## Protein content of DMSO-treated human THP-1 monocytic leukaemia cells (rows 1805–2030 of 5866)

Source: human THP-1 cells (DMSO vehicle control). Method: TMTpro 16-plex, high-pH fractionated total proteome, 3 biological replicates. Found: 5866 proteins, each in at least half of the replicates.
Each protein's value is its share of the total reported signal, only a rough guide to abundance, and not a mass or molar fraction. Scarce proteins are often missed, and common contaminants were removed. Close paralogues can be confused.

gene,protein,share (%)
MAN2A1,Alpha-mannosidase 2,0.015
LAMP1,Lysosome-associated membrane glycoprotein 1,0.015
MYO6,Unconventional myosin-VI,0.015
CAPZA2,F-actin-capping protein subunit alpha-2,0.015
HERC4,Probable E3 ubiquitin-protein ligase HERC4,0.015
SPECC1,Cytospin-B,0.015
BAG5,BAG family molecular chaperone regulator 5,0.015
HELLS,Lymphoid-specific helicase,0.015
RRP1,Ribosomal RNA processing protein 1 homolog A,0.015
EIF4H,Eukaryotic translation initiation factor 4H,0.015
VPS36,Vacuolar protein-sorting-associated protein 36,0.015
TES,Testin,0.015
ZW10,Centromere/kinetochore protein zw10 homolog,0.015
RBBP5,Retinoblastoma-binding protein 5,0.015
ARF4,ADP-ribosylation factor 4,0.015
GLB1,Beta-galactosidase,0.015
LYPLA2,Acyl-protein thioesterase 2,0.015
TMX1,Thioredoxin-related transmembrane protein 1,0.015
PRIM1,DNA primase small subunit,0.015
CREB1,Cyclic AMP-responsive element-binding protein 1,0.015
ADPGK,ADP-dependent glucokinase,0.015
SRP14,Signal recognition particle 14 kDa protein,0.015
SNF8,Vacuolar-sorting protein SNF8,0.015
VPS53,Vacuolar protein sorting-associated protein 53 homolog,0.015
RPL22,Large ribosomal subunit protein eL22,0.015
NFIC,Nuclear factor 1 C-type,0.015
DDX10,Probable ATP-dependent RNA helicase DDX10,0.015
DYNLRB1,Dynein light chain roadblock-type 1,0.015
SEC24D,Protein transport protein Sec24D,0.015
PES1,Pescadillo homolog,0.015
CCDC86,Coiled-coil domain-containing protein 86,0.015
NUP153,Nuclear pore complex protein Nup153,0.015
VIPAS39,Spermatogenesis-defective protein 39 homolog,0.015
CTCF,Transcriptional repressor CTCF,0.015
RANBP1,Ran-specific GTPase-activating protein,0.015
ADRM1,Proteasomal ubiquitin receptor ADRM1,0.015
NANS,N-acetylneuraminate-9-phosphate synthase,0.015
IQGAP2,Ras GTPase-activating-like protein IQGAP2,0.015
NOP9,Nucleolar protein 9,0.015
PIN1,Peptidyl-prolyl cis-trans isomerase NIMA-interacting 1,0.015
ECHDC1,Ethylmalonyl-CoA decarboxylase,0.015
NCSTN,Nicastrin,0.015
ANP32B,Acidic leucine-rich nuclear phosphoprotein 32 family member B,0.015
EXOC3,Exocyst complex component 3,0.015
FIP1L1,Pre-mRNA 3'-end-processing factor FIP1,0.015
PELP1,"Proline-, glutamic acid- and leucine-rich protein 1",0.015
VPS33A,Vacuolar protein sorting-associated protein 33A,0.015
PML,Protein PML,0.015
NAE1,NEDD8-activating enzyme E1 regulatory subunit,0.015
PLCB3,"1-phosphatidylinositol 4,5-bisphosphate phosphodiesterase beta-3",0.015
CHID1,Chitinase domain-containing protein 1,0.015
RREB1,Ras-responsive element-binding protein 1,0.015
UBE2I,SUMO-conjugating enzyme UBC9,0.015
ALDOC,Fructose-bisphosphate aldolase C,0.015
LYPLA1,Acyl-protein thioesterase 1,0.015
GSTZ1,Maleylacetoacetate isomerase,0.015
RPL28,Large ribosomal subunit protein eL28,0.015
NOP2,28S rRNA (cytosine(4447)-C(5))-methyltransferase,0.015
CIRBP,Cold-inducible RNA-binding protein,0.015
NOC3L,Nucleolar complex protein 3 homolog,0.015
GSDMD,Gasdermin-D,0.015
LRRC8C,Volume-regulated anion channel subunit LRRC8C,0.015
ATP6V0D1,V-type proton ATPase subunit d 1,0.015
VPS33B,Vacuolar protein sorting-associated protein 33B,0.015
UGDH,UDP-glucose 6-dehydrogenase,0.015
LSM7,U6 snRNA-associated Sm-like protein LSm7,0.015
ATAD1,Outer mitochondrial transmembrane helix translocase,0.015
VAV3,Guanine nucleotide exchange factor VAV3,0.015
FTO,Alpha-ketoglutarate-dependent dioxygenase FTO,0.014
STIM1,Stromal interaction molecule 1,0.014
RCN2,Reticulocalbin-2,0.014
MTHFD2,"Bifunctional methylenetetrahydrofolate dehydrogenase/cyclohydrolase, mitochondrial",0.014
COPG2,Coatomer subunit gamma-2,0.014
RBM22,Pre-mRNA-splicing factor RBM22,0.014
TRMT1L,tRNA (guanine(27)-N(2))-dimethyltransferase,0.014
EDC3,Enhancer of mRNA-decapping protein 3,0.014
TIMM50,Mitochondrial import inner membrane translocase subunit TIM50,0.014
TYMS,Thymidylate synthase,0.014
UTP3,Something about silencing protein 10,0.014
BROX,BRO1 domain-containing protein BROX,0.014
SUB1,Activated RNA polymerase II transcriptional coactivator p15,0.014
PSMD7,26S proteasome non-ATPase regulatory subunit 7,0.014
LAS1L,Ribosomal biogenesis protein LAS1L,0.014
POGLUT3,Protein O-glucosyltransferase 3,0.014
PIK3C3,Phosphatidylinositol 3-kinase catalytic subunit type 3,0.014
EXOC7,Exocyst complex component 7,0.014
PPP2CB,Serine/threonine-protein phosphatase 2A catalytic subunit beta isoform,0.014
SUZ12,Polycomb protein SUZ12,0.014
TEX10,Testis-expressed protein 10,0.014
ACTR1A,Alpha-centractin,0.014
CRAT,Carnitine O-acetyltransferase,0.014
METTL16,RNA N(6)-adenosine-methyltransferase METTL16,0.014
MCCC1,"Methylcrotonoyl-CoA carboxylase subunit alpha, mitochondrial",0.014
EFL1,Elongation factor-like GTPase 1,0.014
DDX3Y,ATP-dependent RNA helicase DDX3Y,0.014
CUL4B,Cullin-4B,0.014
AIMP2,Aminoacyl tRNA synthase complex-interacting multifunctional protein 2,0.014
WASHC5,WASH complex subunit 5,0.014
GOPC,Golgi-associated PDZ and coiled-coil motif-containing protein,0.014
MIA2,Melanoma inhibitory activity protein 2,0.014
GOLGA2,Golgin subfamily A member 2,0.014
CDC123,Translation initiation factor eIF2 assembly protein,0.014
MORF4L1,Mortality factor 4-like protein 1,0.014
SLC2A5,"Solute carrier family 2, facilitated glucose transporter member 5",0.014
USP24,Ubiquitin carboxyl-terminal hydrolase 24,0.014
FKBP8,Peptidyl-prolyl cis-trans isomerase FKBP8,0.014
TMF1,TATA element modulatory factor,0.014
FLAD1,FAD synthase,0.014
ACO1,Cytoplasmic aconitate hydratase,0.014
LIG3,DNA ligase 3,0.014
GNL3L,Guanine nucleotide-binding protein-like 3-like protein,0.014
RPL18,Large ribosomal subunit protein eL18,0.014
NDUFB5,"NADH dehydrogenase [ubiquinone] 1 beta subcomplex subunit 5, mitochondrial",0.014
ZC3H14,Zinc finger CCCH domain-containing protein 14,0.014
SLC25A5,ADP/ATP translocase 2,0.014
AIP,AH receptor-interacting protein,0.014
FRG1,Protein FRG1,0.014
OTUB1,Ubiquitin thioesterase OTUB1,0.014
RPL27A,Large ribosomal subunit protein uL15,0.014
MTA1,Metastasis-associated protein MTA1,0.014
PSMB4,Proteasome subunit beta type-4,0.014
PDIA5,Protein disulfide-isomerase A5,0.014
DHX16,Pre-mRNA-splicing factor ATP-dependent RNA helicase DHX16,0.014
GORASP2,Golgi reassembly-stacking protein 2,0.014
DDX47,Probable ATP-dependent RNA helicase DDX47,0.014
EIF1AY,"Eukaryotic translation initiation factor 1A, Y-chromosomal",0.014
TBC1D5,TBC1 domain family member 5,0.014
KIF2A,Kinesin-like protein KIF2A,0.014
CDC27,Cell division cycle protein 27 homolog,0.014
FAH,Fumarylacetoacetase,0.014
IRAK3,Interleukin-1 receptor-associated kinase 3,0.014
COIL,Coilin,0.014
REPS1,RalBP1-associated Eps domain-containing protein 1,0.014
LRRC40,Leucine-rich repeat-containing protein 40,0.014
RAB44,Ras-related protein Rab-44,0.014
SNRPG,Small nuclear ribonucleoprotein G,0.014
ASF1A,Histone chaperone ASF1A,0.014
CBX1,Chromobox protein homolog 1,0.014
CWC22,Pre-mRNA-splicing factor CWC22 homolog,0.014
MRPL44,Large ribosomal subunit protein mL44,0.014
PGP,Glycerol-3-phosphate phosphatase,0.014
PRPSAP2,Phosphoribosyl pyrophosphate synthase-associated protein 2,0.014
RPS4Y1,"Small ribosomal subunit protein eS4, Y isoform 1",0.014
GCDH,"Glutaryl-CoA dehydrogenase, mitochondrial",0.014
BACC1,BPTF-associated chromatin complex component 1,0.014
ABCF3,ATP-binding cassette sub-family F member 3,0.014
TBK1,Serine/threonine-protein kinase TBK1,0.014
AKAP8L,A-kinase anchor protein 8-like,0.014
SCLY,Selenocysteine lyase,0.014
MMS22L,Protein MMS22-like,0.014
MYDGF,Myeloid-derived growth factor,0.014
MAP1S,Microtubule-associated protein 1S,0.014
AAK1,AP2-associated protein kinase 1,0.014
SNTB1,Beta-1-syntrophin,0.014
DHPS,Deoxyhypusine synthase,0.014
EXOSC8,Exosome complex component RRP43,0.014
NCBP2,Nuclear cap-binding protein subunit 2,0.014
PGRMC2,Membrane-associated progesterone receptor component 2,0.014
MRPS9,Small ribosomal subunit protein uS9m,0.014
IKBKG,NF-kappa-B essential modulator,0.014
AKAP8,A-kinase anchor protein 8,0.014
ACTL6A,Actin-like protein 6A,0.014
LRCH3,DISP complex protein LRCH3,0.014
CASP4,Caspase-4,0.014
QPRT,Nicotinate-nucleotide pyrophosphorylase [carboxylating],0.014
POLDIP2,Polymerase delta-interacting protein 2,0.014
RIOK2,Serine/threonine-protein kinase RIO2,0.014
RBM10,RNA-binding protein 10,0.014
PUS1,Pseudouridylate synthase 1 homolog,0.014
PCYT1A,Choline-phosphate cytidylyltransferase A,0.014
NFKBIE,NF-kappa-B inhibitor epsilon,0.014
LTN1,E3 ubiquitin-protein ligase listerin,0.014
RRM2B,Ribonucleoside-diphosphate reductase subunit M2 B,0.014
RPRD2,Regulation of nuclear pre-mRNA domain-containing protein 2,0.014
PREB,Guanine nucleotide-exchange factor SEC12,0.014
YTHDF1,YTH domain-containing family protein 1,0.013
CHAF1B,Chromatin assembly factor 1 subunit B,0.013
KPNA4,Importin subunit alpha-3,0.013
ZCCHC8,Zinc finger CCHC domain-containing protein 8,0.013
NDUFAF4,NADH dehydrogenase [ubiquinone] 1 alpha subcomplex assembly factor 4,0.013
THYN1,Thymocyte nuclear protein 1,0.013
RNASEH2C,Ribonuclease H2 subunit C,0.013
ACOT9,"Acyl-coenzyme A thioesterase 9, mitochondrial",0.013
DHX37,Probable ATP-dependent RNA helicase DHX37,0.013
MMTAG2,Multiple myeloma tumor-associated protein 2,0.013
OARD1,ADP-ribose glycohydrolase OARD1,0.013
PSMB1,Proteasome subunit beta type-1,0.013
HSDL2,Hydroxysteroid dehydrogenase-like protein 2,0.013
PTER,N-acetyltaurine hydrolase,0.013
CLEC11A,C-type lectin domain family 11 member A,0.013
NPC2,NPC intracellular cholesterol transporter 2,0.013
RPUSD2,Pseudouridylate synthase RPUSD2,0.013
HSPBP1,Hsp70-binding protein 1,0.013
ARL8B,ADP-ribosylation factor-like protein 8B,0.013
SLC25A11,Mitochondrial 2-oxoglutarate/malate carrier protein,0.013
SNW1,SNW domain-containing protein 1,0.013
MFAP1,Microfibrillar-associated protein 1,0.013
RPL14,Large ribosomal subunit protein eL14,0.013
HEXB,Beta-hexosaminidase subunit beta,0.013
CCDC43,Coiled-coil domain-containing protein 43,0.013
NDUFV2,"NADH dehydrogenase [ubiquinone] flavoprotein 2, mitochondrial",0.013
GALK1,Galactokinase,0.013
NFKB1,Nuclear factor NF-kappa-B p105 subunit,0.013
CD109,CD109 antigen,0.013
INTS4,Integrator complex subunit 4,0.013
TMED9,Transmembrane emp24 domain-containing protein 9,0.013
RPL8,Large ribosomal subunit protein uL2,0.013
TOR1AIP2,Torsin-1A-interacting protein 2,0.013
RBM8A,RNA-binding protein 8A,0.013
NOP14,Nucleolar protein 14,0.013
EXOSC3,Exosome complex component RRP40,0.013
CUTA,Protein CutA,0.013
EXOC2,Exocyst complex component 2,0.013
ZNF207,BUB3-interacting and GLEBS motif-containing protein ZNF207,0.013
DOCK11,Dedicator of cytokinesis protein 11,0.013
EXOC1,Exocyst complex component 1,0.013
SMPD4,Sphingomyelin phosphodiesterase 4,0.013
CLPTM1,Putative lipid scramblase CLPTM1,0.013
PMPCB,Mitochondrial-processing peptidase subunit beta,0.013
GCLM,Glutamate--cysteine ligase regulatory subunit,0.013
LPCAT2,Lysophosphatidylcholine acyltransferase 2,0.013
RRAGC,Ras-related GTP-binding protein C,0.013
ABRAXAS2,BRISC complex subunit Abraxas 2,0.013
RNASEH2A,Ribonuclease H2 subunit A,0.013
SNX6,Sorting nexin-6,0.013
GNAQ,Guanine nucleotide-binding protein G(q) subunit alpha,0.013